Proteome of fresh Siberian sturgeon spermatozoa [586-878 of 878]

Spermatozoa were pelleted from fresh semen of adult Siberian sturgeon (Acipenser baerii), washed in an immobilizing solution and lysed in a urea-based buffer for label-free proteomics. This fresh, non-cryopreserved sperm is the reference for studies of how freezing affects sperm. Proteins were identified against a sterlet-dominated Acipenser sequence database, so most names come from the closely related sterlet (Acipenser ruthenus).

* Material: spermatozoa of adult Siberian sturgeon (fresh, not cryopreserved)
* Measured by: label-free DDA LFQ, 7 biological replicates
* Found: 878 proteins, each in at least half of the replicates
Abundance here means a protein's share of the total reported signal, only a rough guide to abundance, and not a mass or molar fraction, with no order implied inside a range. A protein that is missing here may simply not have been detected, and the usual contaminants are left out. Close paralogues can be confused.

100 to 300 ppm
* ras-related protein Rab-14 (XP_033851194.1)
* extended synaptotagmin-2-like isoform X3 (XP_033854565.2)
* ankyrin repeat and SOCS box protein 10 (XP_033854897.2)
* tetratricopeptide repeat protein 21B-like isoform X2 (XP_033855090.2)
* 3-ketodihydrosphingosine reductase-like (XP_033856481.1)
* derlin-1 isoform X1 (XP_033856588.1)
* carnitine O-palmitoyltransferase 2, mitochondrial (XP_033856729.2)
* MICOS complex subunit MIC60-like isoform X3 (XP_033869378.2)
* UPF0602 protein C4orf47 homolog (XP_033870063.2)
* multifunctional protein ADE2 isoform X2 (XP_033871177.2)
* ubiquitin-like modifier-activating enzyme 6 (XP_033871416.1)
* histidine--tRNA ligase isoform X2 (XP_033877775.2)
* NADH-ubiquinone oxidoreductase 75 kDa subunit, mitochondrial (XP_033879455.2)
* transketolase-like (XP_033879861.2)
* phosphomannomutase 2 (XP_033887347.2)
* cytosolic purine 5-nucleotidase-like isoform X2 (XP_033887383.2)
* NADH dehydrogenase [ubiquinone] 1 beta subcomplex subunit 8, mitochondrial-like (XP_033887511.2)
* coiled-coil domain-containing protein 146-like (XP_033889374.2)
* cilia- and flagella-associated protein 100-like (XP_033889503.2)
* glyoxylate reductase/hydroxypyruvate reductase-like isoform X2 (XP_033891948.2)
* ankyrin repeat and MYND domain-containing protein 1 (XP_033894609.2)
* serotransferrin-2 (XP_033894951.2)
* fibrillin-1-like (XP_033897517.2)
* ubiquinone biosynthesis protein COQ9, mitochondrial-like (XP_033898613.1)
* protein VAC14 homolog (XP_033899141.1)
* cilia- and flagella-associated protein 221 (XP_033900152.2)
* nuclear envelope integral membrane protein 2-like (XP_033901539.2)
* lamin-L(III)-like isoform X3 (XP_033905754.2)
* acyl carrier protein, mitochondrial-like (XP_033908812.2)
* IQ domain-containing protein K isoform X2 (XP_033909007.1)
* NADH-cytochrome b5 reductase 3 (XP_033910554.2)
* proteasome subunit beta type-3-like (XP_033911433.1)
* Golgi SNAP receptor complex member 2 (XP_033911705.1)
* nuclear pore complex protein Nup160-like (XP_033913188.2)
* ADP-ribosylation factor 1-like (XP_033913712.1)
* nuclear pore glycoprotein p62-like (XP_034758557.1)
* cell surface glycoprotein 1-like (XP_034759112.1)
* long-chain-fatty-acid--CoA ligase 4-like isoform X2 (XP_034759700.1)
* ubiquitin carboxyl-terminal hydrolase 5 isoform X3 (XP_034760159.1)
* cilia- and flagella-associated protein 74 (XP_034760646.1)
* uncharacterized protein C1orf158 homolog (XP_034760722.1)
* endothelin-converting enzyme 1-like isoform X2 (XP_034760981.1)
* glutathione synthetase-like isoform X1 (XP_034761267.1)
* centrosomal protein of 135 kDa (XP_034762247.1)
* ras-related protein rab7 (XP_034762519.1)
* fatty acid-binding protein, heart-like (XP_034762573.1)
* succinyl-CoA:3-ketoacid coenzyme A transferase 1, mitochondrial-like (XP_034767923.1)
* ras-related protein Rab-18 (XP_034770366.1)
* ubiquitin carboxyl-terminal hydrolase MINDY-3-like (XP_034774754.1)
* bis(5-nucleosyl)-tetraphosphatase [asymmetrical]-like isoform X2 (XP_034780998.1)
* aldehyde dehydrogenase, mitochondrial-like (XP_034781364.1)
* 3-hydroxyisobutyryl-CoA hydrolase, mitochondrial-like isoform X2 (XP_034781574.1)
* IQ and ubiquitin-like domain-containing protein (XP_034782378.1)
* copper transport protein ATOX1-like (XP_034782553.1)
* torsin-1A-like isoform X2 (XP_034783306.1)
* ATP synthase subunit s, mitochondrial-like (XP_034783468.1)
* coiled-coil domain-containing protein 180-like (XP_034784086.1)

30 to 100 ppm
* NADH dehydrogenase subunit 5 (mitochondrion) (APD80435.1)
* pyruvate carboxylase, partial (QPP11601.1)
* protein S100-A11-like (XP_033849910.1)
* outer dense fiber protein 2-like isoform X1 (XP_033850839.2)
* UDP-N-acetylhexosamine pyrophosphorylase-like protein 1 (XP_033850868.2)
* calcium-binding mitochondrial carrier protein Aralar2 isoform X2 (XP_033854305.2)
* fatty acid binding protein 4a (XP_033854726.1)
* uncharacterized protein C10orf67 homolog, mitochondrial isoform X5 (XP_033855065.1)
* glyoxalase domain-containing protein 5-like (XP_033855329.1)
* thioredoxin domain-containing protein 5 (XP_033855705.1)
* septin-7 isoform X5 (XP_033855733.1)
* phosphatidylinositide phosphatase SAC1-B-like (XP_033856313.1)
* sorcin-like (XP_033856410.1)
* enoyl-CoA delta isomerase 2, mitochondrial (XP_033856492.2)
* ras-related protein Rab-5A-like (XP_033856574.1)
* succinate-semialdehyde dehydrogenase, mitochondrial (XP_033856598.2)
* TBC1 domain family member 31 (XP_033856965.2)
* putative protein FAM47C isoform X2 (XP_033857046.2)
* volume-regulated anion channel subunit LRRC8C-like (XP_033858799.2)
* ribosome-releasing factor 2, mitochondrial isoform X2 (XP_033861988.2)
* uncharacterized protein LOC117403736 isoform X3 (XP_033862010.2)
* centrin-3 (XP_033862272.1)
* annexin A3-like isoform X2 (XP_033862717.2)
* trans-L-3-hydroxyproline dehydratase-like (XP_033864129.2)
* clathrin light chain A-like isoform X3 (XP_033869336.2)
* arfaptin-1-like isoform X2 (XP_033869703.2)
* ufm1-specific protease 2 (XP_033870007.2)
* cytosol aminopeptidase (XP_033870091.1)
* putative methyltransferase NSUN7 isoform X1 (XP_033870219.2)
* COP9 signalosome complex subunit 4 isoform X2 (XP_033870364.1)
* methylglutaconyl-CoA hydratase, mitochondrial isoform X1 (XP_033870644.1)
* UPF0687 protein C20orf27 homolog isoform X3 (XP_033871616.1)
* phosphoglucomutase-2-like isoform X1 (XP_033871760.2)
* fatty-acid amide hydrolase 2-B (XP_033871819.1)
* A-kinase anchor protein 14-like (XP_033875794.2)
* hypoxanthine-guanine phosphoribosyltransferase (XP_033876841.2)
* histone-binding protein RBBP4 isoform X2 (XP_033877462.1)
* prolyl endopeptidase-like isoform X2 (XP_033878182.2)
* prefoldin subunit 1 (XP_033878488.2)
* dynein light chain Tctex-type 1-like (XP_033878534.2)
* speriolin-like protein (XP_033879620.2)
* leucine-rich repeat and IQ domain-containing protein 3 (XP_033883495.2)
* UMP-CMP kinase (XP_033883771.2)
* enoyl-CoA hydratase domain-containing protein 2, mitochondrial (XP_033884136.2)
* fatty-acid amide hydrolase 1 (XP_033884231.2)
* nucleoporin NDC1-like isoform X3 (XP_033884283.2)
* nardilysin-like (XP_033884847.2)
* glutamate-rich protein 3-like (XP_033885413.2)
* protein transport protein Sec24C-like isoform X5 (XP_033885797.2)
* intraflagellar transport protein 140 homolog (XP_033886217.2)
* intraflagellar transport protein 52 homolog isoform X1 (XP_033886278.2)
* vacuolar protein sorting-associated protein 26A (XP_033887075.2)
* NADH-cytochrome b5 reductase 3-like (XP_033889145.2)
* centrosomal protein of 83 kDa isoform X3 (XP_033889530.2)
* malonyl-CoA-acyl carrier protein transacylase, mitochondrial (XP_033889541.2)
* relaxin-3-like (XP_033889872.2)
* NAD kinase 2, mitochondrial-like isoform X2 (XP_033890213.2)
* grpE protein homolog 1, mitochondrial-like (XP_033890646.2)
* sodium channel and clathrin linker 1 (XP_033890935.2)
* long-chain-fatty-acid--CoA ligase 1-like isoform X2 (XP_033891029.2)
* retinol dehydrogenase 12-like (XP_033892535.2)
* basal body-orientation factor 1-like (XP_033893213.2)
* surfeit locus protein 1-like (XP_033893793.2)
* tether containing UBX domain for GLUT4 isoform X2 (XP_033894977.2)
* protein disulfide-isomerase isoform X2 (XP_033895515.2)
* rho GDP-dissociation inhibitor 1-like (XP_033895518.2)
* uncharacterized protein si:dkeyp-50b9.1 isoform X1 (XP_033895989.2)
* tubulin-specific chaperone D (XP_033896427.2)
* phosphorylase b kinase regulatory subunit beta-like isoform X1 (XP_033896955.1)
* NEDD8-activating enzyme E1 regulatory subunit-like isoform X1 (XP_033897154.1)
* casein kinase II subunit alpha-like (XP_033897746.1)
* nucleoside diphosphate-linked moiety X motif 19 (XP_033898234.2)
* programmed cell death protein 5-like (XP_033898576.1)
* ubiquitin conjugation factor E4 B-like isoform X7 (XP_033898586.2)
* vacuolar protein sorting-associated protein 35 (XP_033898877.1)
* hydrocephalus-inducing protein-like (XP_033899187.2)
* thioredoxin reductase 2, mitochondrial-like (XP_033900947.1)
* metaxin-2-like (XP_033901069.1)
* leucine-rich repeat-containing protein 43-like isoform X3 (XP_033901582.2)
* phosphopantothenoylcysteine decarboxylase-like isoform X1 (XP_033901614.1)
* 2-methoxy-6-polyprenyl-1,4-benzoquinol methylase, mitochondrial-like (XP_033902182.2)
* WD repeat-containing protein 61 (XP_033902245.2)
* clathrin heavy chain 1-like isoform X5 (XP_033902645.1)
* methylmalonyl-CoA epimerase, mitochondrial-like (XP_033902874.1)
* synaptosomal-associated protein 29-like (XP_033903569.2)
* ubiquitin-like protein 7 isoform X2 (XP_033904253.1)
* LRP chaperone MESD-like (XP_033904383.2)
* COP9 signalosome complex subunit 2 (XP_033904894.1)
* WD repeat-containing protein 93-like (XP_033905820.2)
* glyoxalase domain-containing protein 4-like (XP_033905910.2)
* charged multivesicular body protein 1b-like (XP_033906224.1)
* intraflagellar transport protein 20 homolog (XP_033906464.1)
* heat shock 70 kDa protein (XP_033906466.2)
* phosphorylase b kinase gamma catalytic chain, skeletal muscle/heart isoform-like (XP_033906988.2)
* ATP-binding cassette sub-family B member 7, mitochondrial (XP_033907161.2)
* tetratricopeptide repeat protein 30A (XP_033907867.1)
* glycerophosphodiester phosphodiesterase 1 (XP_033908061.1)
* hydroxyacylglutathione hydrolase, mitochondrial isoform X1 (XP_033908070.2)
* heat shock 70 kDa protein 4-like (XP_033908705.1)
* serine/threonine-protein phosphatase 2A catalytic subunit alpha isoform (XP_033908778.1)
* acylpyruvase FAHD1, mitochondrial-like (XP_033908915.2)
* heat shock protein 75 kDa, mitochondrial (XP_033908965.2)
* 6-phosphogluconate dehydrogenase, decarboxylating-like (XP_033909489.1)
* kelch-like protein 10 (XP_033911329.1)
* probable phosphatase phospho1 isoform X1 (XP_033911386.1)
* protoporphyrinogen oxidase-like isoform X5 (XP_033912422.2)
* ubiquinol-cytochrome-c reductase complex assembly factor 2 (XP_033912573.2)
* catalase-like (XP_033913495.1)
* ATP-citrate synthase-like isoform X2 (XP_033913717.2)
* ferritin, heavy subunit-like (XP_033913854.1)
* WD repeat-containing protein 93-like isoform X2 (XP_034757359.1)
* intraflagellar transport protein 81 homolog (XP_034757702.1)
* sphingomyelin phosphodiesterase 4-like isoform X3 (XP_034758159.1)
* cilia- and flagella-associated protein 251-like isoform X1 (XP_034758326.1)
* intraflagellar transport protein 22 homolog (XP_034758422.1)
* UDP-N-acetylglucosamine--peptide N-acetylglucosaminyltransferase 110 kDa subunit-like isoform X4 (XP_034758427.1)
* pyridoxal phosphate phosphatase isoform X2 (XP_034758603.1)
* WD repeat-containing protein 44 (XP_034758658.1)
* acetyl-CoA carboxylase isoform X9 (XP_034758763.1)
* phospholipid-transporting ATPase 11C-like isoform X3 (XP_034759081.1)
* cytosolic 10-formyltetrahydrofolate dehydrogenase-like (XP_034759328.1)
* aminomethyltransferase, mitochondrial-like isoform X2 (XP_034759484.1)
* lamin-B1-like isoform X2 (XP_034759538.1)
* mesencephalic astrocyte-derived neurotrophic factor-like (XP_034759598.1)
* sterol-4-alpha-carboxylate 3-dehydrogenase, decarboxylating-like isoform X1 (XP_034759600.1)
* isoleucine--tRNA ligase, cytoplasmic-like (XP_034759838.1)
* DDB1- and CUL4-associated factor 1-like isoform X2 (XP_034759883.1)
* intraflagellar transport protein 122 homolog (XP_034759919.1)
* ribose-phosphate pyrophosphokinase 1 isoform X2 (XP_034759949.1)
* thioredoxin reductase 1, cytoplasmic-like (XP_034759985.1)
* PRA1 family protein 3-like (XP_034760001.1)
* prefoldin subunit 3-like (XP_034760008.1)
* MORN repeat-containing protein 1-like (XP_034760179.1)
* coiled-coil domain-containing protein 114 isoform X2 (XP_034760181.1)
* ER membrane protein complex subunit 1-like isoform X2 (XP_034760311.1)
* xaa-Pro dipeptidase (XP_034760560.1)
* myo-inositol 2-dehydrogenase-like (XP_034760593.1)
* intraflagellar transport protein 74 homolog (XP_034760813.1)
* aflatoxin B1 aldehyde reductase member 4-like (XP_034760872.1)
* nicotinamide/nicotinic acid mononucleotide adenylyltransferase 1-like (XP_034760901.1)
* guanine nucleotide-binding protein G(s) subunit alpha-like isoform X1 (XP_034761624.1)
* cation channel sperm-associated protein subunit beta-like (XP_034761753.1)
* regulator of chromosome condensation-like (XP_034761931.1)
* glutamine--tRNA ligase-like (XP_034761937.1)
* NEDD8-activating enzyme E1 catalytic subunit isoform X3 (XP_034762046.1)
* ubiquitin-like modifier-activating enzyme 1 (XP_034762053.1)
* SH3 domain-binding glutamic acid-rich-like protein 3 (XP_034762118.1)
* protein SEC13 homolog (XP_034762162.1)
* mitochondrial carnitine/acylcarnitine carrier protein-like (XP_034762514.1)
* dolichyl-diphosphooligosaccharide--protein glycosyltransferase subunit 1-like (XP_034762515.1)
* chitinase domain-containing protein 1 (XP_034762718.1)
* DNA damage-binding protein 1 (XP_034762723.1)
* calcium-binding and coiled-coil domain-containing protein 2-like (XP_034762742.1)
* calcium/calmodulin-dependent protein kinase type IV-like (XP_034762745.1)
* importin subunit beta-1-like (XP_034762746.1)
* serine beta-lactamase-like protein LACTB, mitochondrial isoform X1 (XP_034762866.1)
* calcium and integrin-binding protein 1-like (XP_034762870.1)
* argininosuccinate lyase-like (XP_034763003.1)
* sarcoplasmic/endoplasmic reticulum calcium ATPase 1-like isoform X2 (XP_034763100.1)
* sorting nexin-1-like (XP_034763511.1)
* mannose-6-phosphate isomerase-like (XP_034763532.1)
* copine-3-like isoform X4 (XP_034763644.1)
* peptidyl-prolyl cis-trans isomerase FKBP1A (XP_034763952.1)
* microtubule-associated protein RP/EB family member 1-like (XP_034764018.1)
* ubiquinol-cytochrome-c reductase complex assembly factor 1-like (XP_034764065.1)
* probable aminopeptidase NPEPL1 (XP_034764078.1)
* UHRF1-binding protein 1-like isoform X3 (XP_034764150.1)
* WD repeat-containing protein on Y chromosome-like (XP_034764241.1)
* leucine--tRNA ligase, cytoplasmic-like (XP_034764255.1)
* dynamin-1 (XP_034764820.1)
* serine/threonine kinase-like domain-containing protein STKLD1 isoform X1 (XP_034764898.1)
* peptidyl-prolyl cis-trans isomerase-like 3 (XP_034764929.1)
* nucleoporin NUP188 homolog (XP_034765054.1)
* glucose-6-phosphatase 3 (XP_034765217.1)
* heat shock 70 kDa protein 4L-like (XP_034765785.1)
* U6 snRNA-associated Sm-like protein LSm2 (XP_034765836.1)
* secretory carrier-associated membrane protein 3-like (XP_034766101.1)
* cullin-1-like isoform X2 (XP_034771419.1)
* WD repeat-containing protein 97-like (XP_034771614.1)
* sperm flagellar protein 2-like (XP_034778055.1)
* ankyrin and armadillo repeat-containing protein (XP_034780115.1)
* centrosomal protein of 120 kDa isoform X3 (XP_034780574.1)
* dynein regulatory complex protein 9 (XP_034780627.1)
* titin-like (XP_034780866.1)
* 1-phosphatidylinositol 3-phosphate 5-kinase-like (XP_034780890.1)
* dynein heavy chain 10, axonemal-like (XP_034781290.1)
* ankyrin repeat and LEM domain-containing protein 2-like (XP_034781502.1)
* malectin-like (XP_034781569.1)
* EF-hand calcium-binding domain-containing protein 6-like (XP_034782279.1)
* selenide, water dikinase 1 (XP_034782394.1)
* septin-8-A-like isoform X4 (XP_034782642.1)
* clusterin-associated protein 1 homolog (XP_034782851.1)
* coronin-7-like (XP_034782895.1)
* mitochondrial Rho GTPase 2-like (XP_034783020.1)
* ubiquinone biosynthesis monooxygenase COQ6, mitochondrial-like (XP_034783212.1)
* protein phosphatase 1 regulatory subunit 36-like (XP_034783271.1)
* collagen alpha-1(XV) chain (XP_034783274.1)
* carnitine O-acetyltransferase-like (XP_034783289.1)
* L-2-hydroxyglutarate dehydrogenase, mitochondrial-like (XP_034783463.1)
* phospholipase DDHD1-like isoform X2 (XP_034783851.1)
* dihydrofolate reductase-like (XP_034784181.1)
* myosin-10-like (XP_034784188.1)
* nuclear pore complex protein Nup85-like (XP_034784259.1)
* phosphoribosyl pyrophosphate synthase-associated protein 1 isoform X2 (XP_034784284.1)
* methylcrotonoyl-CoA carboxylase beta chain, mitochondrial-like (XP_034784329.1)
* NADH dehydrogenase subunit 1 (mitochondrion) (YP_010401508.1)

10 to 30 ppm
* protein disulfide-isomerase A4-like (XP_033854737.2)
* nuclear pore complex protein Nup153-like isoform X3 (XP_033855453.2)
* dnaJ homolog subfamily B member 1 (XP_033858936.1)
* protein hinderin isoform X4 (XP_033862671.2)
* actin-related protein 2/3 complex subunit 4 (XP_033876357.1)
* tissue alpha-L-fucosidase-like (XP_033879726.2)
* sodium/hydrogen exchanger 9-like (XP_033884060.2)
* exocyst complex component 4-like isoform X2 (XP_033889407.2)
* meteorin-like protein isoform X2 (XP_033896898.2)
* polyamine-modulated factor 1-binding protein 1-like (XP_033897379.2)
* carboxypeptidase D-like (XP_033905263.2)
* phosphatidylinositol-binding clathrin assembly protein-like isoform X5 (XP_033906574.1)
* cullin-4B-like (XP_033907311.2)
* GTP-binding protein SAR1b (XP_033907527.2)
* STIP1 homology and U box-containing protein 1-like (XP_033907642.1)
* glycerol-3-phosphate phosphatase-like (XP_033907905.1)
* protein FAM187B-like (XP_033912121.2)
* transmembrane protein 43-like (XP_034759854.1)
* alpha-actinin-1 (XP_034761761.1)
* sorbitol dehydrogenase (XP_034763190.1)
* large proline-rich protein BAG6-like isoform X1 (XP_034765756.1)
* early endosome antigen 1-like (XP_034776586.1)
* isocitrate dehydrogenase (XP_034780429.1)
* SEC23-interacting protein (XP_034781814.1)
* WD repeat-containing protein 90 (XP_034782531.1)
* cyclin-dependent kinase 12-like (XP_034783820.1)
* sec1 family domain-containing protein 1 isoform X2 (XP_034783824.1)
* phospholipid-transporting ATPase ID-like (XP_034783961.1)
* coiled-coil domain-containing protein 175 (XP_034784001.1)
* fas-binding factor 1 homolog isoform X8 (XP_034784205.1)